ZCW7 (At1g59600), Arabidopsis thaliana

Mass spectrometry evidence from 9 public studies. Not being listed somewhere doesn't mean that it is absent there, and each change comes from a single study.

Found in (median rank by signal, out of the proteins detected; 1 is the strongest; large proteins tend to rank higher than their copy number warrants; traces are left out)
* seedling; no. 2400 of 5600 (4 studies, 1800 to 3000)
* root; no. 3500 of 7600 (3 studies, 3200 to 3600)
* leaf; no. 2700 of 4300 (1 study)

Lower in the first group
* nitrogen starvation vs control with nitrogen, in atg5 knockout — Arabidopsis thaliana plants — 1.8x (n=4)